# Salmo salar LOC106597314 (C-type lectin lectoxin-Thr1-like)

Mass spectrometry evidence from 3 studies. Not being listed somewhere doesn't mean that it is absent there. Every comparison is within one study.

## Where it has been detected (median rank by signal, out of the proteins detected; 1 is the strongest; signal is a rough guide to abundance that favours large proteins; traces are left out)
- blood serum  #37 of 440 (1 study)
- pituitary gland  #920 of 9400 (1 study)
- medulla oblongata  #930 of 9100 (1 study)
- blood plasma  #200 of 370 (1 study)
- telencephalon  #1300 of 9700 (1 study)
- cerebellum  #1500 of 9300 (1 study)
- optic tectum  #1700 of 9400 (1 study)